# Caenorhabditis elegans CELE_Y34B4A.9 (DUF19 domain-containing protein)

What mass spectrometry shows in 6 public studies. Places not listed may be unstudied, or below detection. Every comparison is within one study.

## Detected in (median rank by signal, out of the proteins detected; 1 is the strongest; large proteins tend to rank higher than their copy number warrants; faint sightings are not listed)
  whole body [#2100 of 5100 (3 studies, 600 to 2600)]
  whole animal [#1500 of 2200 (1 study)]
  young adult [#2400 of 5200 (2 studies, 2100 to 2700)]

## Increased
  day 5 vs day 1 of adulthood, wild type, in whole adult C. elegans worms: 1.5-fold (n=4)
  adult day 12 vs adult day 2, both control RNAi, in whole adult Caenorhabditis elegans worms fed E. coli HT115: 1.6-fold (n=5)

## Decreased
  tif-1A RNAi vs control RNAi at adult day 12, in whole adult Caenorhabditis elegans worms fed E. coli HT115: 1.8-fold (n=5)